**Proteins in conditioned medium of human H1299 lung cancer follower-subpopulation cells [1-402 of 1609]**

Follower cells are a subpopulation of the H1299 non-small cell lung cancer line that trail behind leader cells during collective invasion. They were isolated from the parental population by image-guided photoconversion (SaGA). Adherent cells were rinsed and kept for 48 h in a serum-free defined medium containing insulin, transferrin, selenium, hydrocortisone and other supplements. The medium was then cleared of detached cells and apoptotic bodies and concentrated for proteomics.

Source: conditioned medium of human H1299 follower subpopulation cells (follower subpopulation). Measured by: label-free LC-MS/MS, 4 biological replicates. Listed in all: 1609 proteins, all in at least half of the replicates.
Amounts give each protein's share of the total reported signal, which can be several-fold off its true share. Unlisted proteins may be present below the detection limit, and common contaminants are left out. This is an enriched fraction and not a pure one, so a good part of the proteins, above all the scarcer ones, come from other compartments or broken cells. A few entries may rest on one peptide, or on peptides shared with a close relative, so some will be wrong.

1. TIMP1	3.1%
2. RPS27A/UBA52/UBB/…	3%
3. ACTB	2.5%
4. HSP90AB1	1.6%
5. SERPINE1	1.5%
6. TIMP2	1.4%
7. PPIA	1.3%
8. CALM3/CALM2/CALM1	1%
9. HSP90AA1	1%
10. PFN1	0.95%
11. LTBP2	0.9%
12. LDHB	0.88%
13. VIM	0.81%
14. GAPDH	0.77%
15. GOLM1	0.73%
16. CST3	0.7%
17. ACSL5	0.69%
18. GSN	0.63%
19. TXN	0.6%
20. ENO1	0.58%
21. YWHAZ	0.56%
22. APP	0.53%
23. VGF	0.52%
24. NME2	0.52%
25. CCN2	0.51%
26. PLAUR	0.5%
27. CLSTN1	0.5%
28. NPM1	0.49%
29. PLAU	0.49%
30. CFL1	0.47%
31. GARS1	0.47%
32. LGALS1	0.46%
33. H3C15/H3-4/H3-3A/…	0.44%
34. CLU	0.43%
35. TGFBI	0.43%
36. TJP1	0.42%
37. UCHL1	0.42%
38. CLEC11A	0.42%
39. PKM	0.41%
40. HSPA8	0.4%
41. AXL	0.4%
42. EEF1A1/EEF1A1P5	0.4%
43. NUCB1	0.39%
44. ACTN4	0.38%
45. HSPA6/HSPA7	0.38%
46. FABP5	0.37%
47. SET/SETSIP	0.36%
48. TMSB10	0.33%
49. TRAF3IP1	0.33%
50. TUBA1A/TUBA3D/TUBA3C/…	0.33%
51. COTL1	0.33%
52. RIOK1	0.32%
53. CCN1	0.31%
54. TUBB	0.3%
55. SDC4	0.29%
56. TMSB4X	0.29%
57. EEF2	0.29%
58. ACTA1/ACTC1/ACTG2/…	0.28%
59. CXCL2/CXCL3	0.28%
60. APLP2	0.27%
61. PGAM1	0.27%
62. H4C1	0.26%
63. TGFB1	0.26%
64. STC1	0.26%
65. YWHAE	0.26%
66. HNRNPA1L2/HNRNPA1	0.26%
67. TUBB4B/TUBB4A	0.26%
68. HNRNPA2B1	0.25%
69. H1-5	0.25%
70. SOD1	0.24%
71. CD44	0.24%
72. B2M	0.23%
73. COL6A1	0.23%
74. H2BC11/H2BC17/H2BC3/…	0.23%
75. FN1	0.23%
76. PGK1	0.23%
77. CDC37	0.22%
78. PPIB	0.22%
79. RAB11FIP1	0.22%
80. PLOD1	0.21%
81. RPLP2	0.21%
82. APOE	0.21%
83. LDHA	0.2%
84. CPE	0.2%
85. PARK7	0.2%
86. DAG1	0.2%
87. SYNGAP1	0.19%
88. POLR1E	0.19%
89. YWHAG	0.19%
90. PTMA	0.19%
91. GPI	0.18%
92. CCDC158	0.18%
93. PSAP	0.18%
94. NCL	0.18%
95. AGRN	0.18%
96. SDF4	0.18%
97. LTBP1	0.18%
98. NPC2	0.18%
99. PCDHAC1	0.18%
100. MT2A/MT1M/MT1E/…	0.17%
101. ALDOA	0.17%
102. PRDX1	0.17%
103. CLIC1	0.17%
104. HMGA1	0.17%
105. PTGES3	0.16%
106. EIF5A/EIF5AL1	0.16%
107. ACTG1	0.16%
108. HSPA1B/HSPA1A	0.16%
109. ARHGDIA	0.16%
110. PAICS	0.16%
111. YWHAB	0.16%
112. ACTN1	0.16%
113. KIF3B	0.16%
114. HNRNPK	0.15%
115. DKK3	0.15%
116. MICAL1	0.15%
117. FAM3C	0.15%
118. PEBP1	0.15%
119. UBE2V1	0.14%
120. CDH2	0.14%
121. CD9	0.14%
122. NAP1L1	0.13%
123. YBX1	0.13%
124. GAGE5/GAGE6	0.13%
125. LTBP4	0.13%
126. GAGE2D/GAGE13/GAGE2A/…	0.13%
127. COL18A1	0.13%
128. QSOX1	0.13%
129. RANBP1	0.13%
130. CD82	0.13%
131. ANP32A	0.13%
132. EMILIN1	0.12%
133. APC	0.12%
134. FKBP1A	0.12%
135. EGF	0.12%
136. FLNA	0.12%
137. TPM4	0.12%
138. MRRF	0.12%
139. BSG	0.12%
140. LAMC1	0.12%
141. HSPG2	0.12%
142. DNAJB11	0.12%
143. PRSS23	0.12%
144. RSL1D1	0.12%
145. GDI2	0.12%
146. CALR	0.12%
147. SUMO4	0.12%
148. AHSA1	0.11%
149. NME1	0.11%
150. RPLP1	0.11%
151. SPTBN1	0.11%
152. LTBP3	0.11%
153. ANXA2/ANXA2P2	0.11%
154. EEF1G	0.11%
155. PRDX6	0.11%
156. VCL	0.11%
157. EEF1D	0.11%
158. HLA-C	0.11%
159. RPL12	0.11%
160. VCP	0.11%
161. PFKM	0.11%
162. HSP90AB4P	0.11%
163. AHNAK	0.11%
164. NEDD8	0.11%
165. LGMN	0.11%
166. RPS12	0.11%
167. PTMS	0.11%
168. NPRL3	0.1%
169. STMN1	0.1%
170. ERH	0.1%
171. HNRNPM	0.1%
172. LMNA	0.1%
173. H2AC14/H2AC12/H2AJ/…	0.1%
174. RPS28	0.1%
175. FUCA2	0.1%
176. RPL10A	0.1%
177. SAE1	0.1%
178. AHCY	0.1%
179. H1-2	0.1%
180. SHISA5	0.1%
181. EZR	0.1%
182. PSMA5	0.1%
183. FSTL1	0.1%
184. LOXL2	0.1%
185. CSTB	0.1%
186. PLOD3	0.099%
187. MARCKS	0.099%
188. GPC1	0.099%
189. GAGE2E/GAGE12I/GAGE12G/…	0.098%
190. PAM	0.097%
191. PA2G4	0.096%
192. WDR1	0.095%
193. LAMB1	0.094%
194. FBLN1	0.094%
195. QPCT	0.094%
196. SERBP1	0.094%
197. RPS3	0.094%
198. MFAP2	0.093%
199. TBCA	0.092%
200. TPM3	0.091%
201. TUBB8	0.091%
202. PSMA7	0.09%
203. RTN4	0.09%
204. THBS1	0.088%
205. MSN	0.087%
206. ANGPTL4	0.087%
207. RBMX/RBMXL1/RBMXL2	0.087%
208. SYNCRIP	0.086%
209. EEF1B2	0.085%
210. HSPA5	0.084%
211. DES	0.084%
212. PDCD5	0.084%
213. LMAN2	0.084%
214. RPL4	0.083%
215. NUDC	0.083%
216. CCT3	0.081%
217. RPL17	0.081%
218. WASHC2A/WASHC2C	0.081%
219. YWHAQ	0.079%
220. TPT1	0.079%
221. EIF3J	0.078%
222. HNRNPC	0.078%
223. DBI	0.078%
224. FLNC	0.077%
225. BOLA2	0.077%
226. MYL6	0.076%
227. MAN1A1	0.076%
228. CTSA	0.076%
229. MDH2	0.075%
230. HPRT1	0.074%
231. CHGB	0.073%
232. TPI1	0.073%
233. PABPC1	0.073%
234. MYH9	0.073%
235. TKT	0.073%
236. CAP1	0.073%
237. USP5	0.072%
238. EIF1/EIF1B	0.072%
239. BMP1	0.071%
240. HNRNPH1	0.071%
241. GGH	0.071%
242. EIF2S2	0.071%
243. HNRNPU	0.071%
244. CCT5	0.07%
245. HNRNPD	0.07%
246. DENND4A	0.07%
247. IGFBP4	0.069%
248. RPLP0/RPLP0P6	0.066%
249. CACYBP	0.066%
250. EIF3G	0.066%
251. PPIC	0.065%
252. CLTC	0.065%
253. HSPD1	0.065%
254. HEXB	0.064%
255. AHNAK2	0.064%
256. CAPZA1	0.064%
257. GLO1	0.064%
258. HSPE1	0.064%
259. L1RE1	0.063%
260. KAZALD1	0.063%
261. RAN	0.063%
262. ANXA1	0.063%
263. PSMA1	0.063%
264. PROS1	0.062%
265. CBX1	0.062%
266. UBE2K	0.062%
267. CCT8	0.062%
268. CNTNAP3/CNTNAP3B	0.062%
269. CDV3	0.061%
270. TUBA1C	0.061%
271. CTAG1A/CTAG2	0.061%
272. DDX19A/DDX19B	0.06%
273. TPD52L2	0.059%
274. MCFD2	0.059%
275. DARS1	0.059%
276. HNRNPDL	0.059%
277. YBX3	0.058%
278. FKBP4	0.058%
279. RPL7	0.058%
280. HDGF	0.058%
281. NID1	0.058%
282. RNASET2	0.057%
283. HSPA4	0.056%
284. CD59	0.056%
285. FASN	0.056%
286. HMGA2	0.056%
287. MDH1	0.056%
288. ATOX1	0.056%
289. CD81	0.055%
290. MMP2	0.055%
291. CPVL	0.055%
292. SKP1	0.055%
293. FBN1	0.055%
294. STIP1	0.054%
295. CUTA	0.054%
296. FUS	0.054%
297. LAMA5	0.054%
298. CBX3	0.054%
299. HLA-B	0.053%
300. PPA1	0.053%
301. HSP90B1	0.052%
302. RAD23B	0.052%
303. CCT4	0.052%
304. PDIA3	0.052%
305. MAT2A	0.052%
306. TWF1	0.052%
307. NUDT5	0.052%
308. ALYREF	0.051%
309. UBE2L3	0.051%
310. FDPS	0.051%
311. MYL12A/MYL12B	0.051%
312. TAGLN2	0.051%
313. UTS2	0.05%
314. PTPRF	0.05%
315. LAMA2	0.049%
316. ITGB1	0.049%
317. HNRNPA3	0.049%
318. AKAP12	0.049%
319. CRIM1	0.048%
320. GSTP1	0.048%
321. IGFBP6	0.048%
322. SDCBP	0.048%
323. BTF3	0.048%
324. ADAM9	0.048%
325. PTX3	0.047%
326. TCP1	0.047%
327. ABRACL	0.047%
328. VANGL2	0.047%
329. DYNC1I2	0.047%
330. RBBP7	0.047%
331. ADAM10	0.047%
332. MAPRE1	0.046%
333. NACA	0.046%
334. S100A11	0.046%
335. MAGEA4	0.046%
336. NECTIN2	0.046%
337. PXDN	0.045%
338. UBA1	0.045%
339. TPM1	0.045%
340. IGFBP2	0.045%
341. SMS	0.045%
342. IQGAP1	0.045%
343. PVR	0.045%
344. PLS3	0.044%
345. CNBP	0.044%
346. GSTO1	0.044%
347. GLOD4	0.044%
348. NOTCH4	0.044%
349. XRCC5	0.044%
350. VARS1	0.044%
351. PGD	0.044%
352. NASP	0.044%
353. RPSA	0.043%
354. PSMA6	0.043%
355. KHSRP	0.043%
356. DSG2	0.043%
357. RPS14	0.043%
358. DYNLL1	0.043%
359. CKB	0.043%
360. SFN	0.043%
361. DDX39B	0.043%
362. EIF3B	0.042%
363. ITGA3	0.042%
364. PRNP	0.042%
365. HMGN2	0.042%
366. TBCB	0.042%
367. LMNB1	0.042%
368. PSMB2	0.042%
369. TGFBR3	0.042%
370. CCT2	0.042%
371. YWHAH	0.041%
372. CHORDC1	0.041%
373. PSMB6	0.041%
374. PPP4R4	0.041%
375. GALC	0.041%
376. EIF4A1	0.04%
377. EIF6	0.04%
378. CACNA2D2	0.04%
379. EFHD2	0.04%
380. UBE2N/UBE2NL	0.04%
381. SSB	0.04%
382. CTSC	0.04%
383. RUVBL1	0.04%
384. RBM8A	0.039%
385. PAK2	0.039%
386. TUBB3	0.039%
387. TMPO	0.039%
388. TXNDC17	0.039%
389. DBN1	0.039%
390. NPEPPS	0.039%
391. HMGB1/HMGB1P1	0.039%
392. CAPZB	0.039%
393. ITM2B	0.039%
394. MTCL2	0.039%
395. ADH5	0.038%
396. RPL6	0.038%
397. UBE2V2	0.038%
398. HSPA13	0.038%
399. PSMB1	0.038%
400. RPS27	0.038%
401. PSMB5	0.038%
402. PSMB4	0.038%

Classic secreted proteins rank high, among them TIMP1, TIMP2, plasminogen activator inhibitor 1, LTBP2, cystatin C and CCN2, alongside TGF-beta-induced protein ig-h3. Abundant cytoplasmic proteins such as actin, HSP90 and GAPDH are also prominent, as is usual for conditioned medium, where proteins leak from dying or damaged cells.